Title: 5564636 (Eukaryotic translation initiation factor 4C) in Aedes aegypti

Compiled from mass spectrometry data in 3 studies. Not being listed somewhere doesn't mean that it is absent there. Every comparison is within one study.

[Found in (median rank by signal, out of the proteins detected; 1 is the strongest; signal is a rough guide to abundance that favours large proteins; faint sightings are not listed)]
Aag-2 cells [rank 490 of 1400 (1 study)]
Aag-2 cells (Aedes aegypti with Chikungunya virus) [rank 480 of 1300 (1 study)]
testis (Aedes aegypti with Wolbachia pipientis) [rank 900 of 2400 (1 study)]
midgut [rank 1100 of 2900 (1 study)]

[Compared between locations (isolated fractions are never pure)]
early embryo vs testis — Aedes aegypti — 3.4x lower (n=3)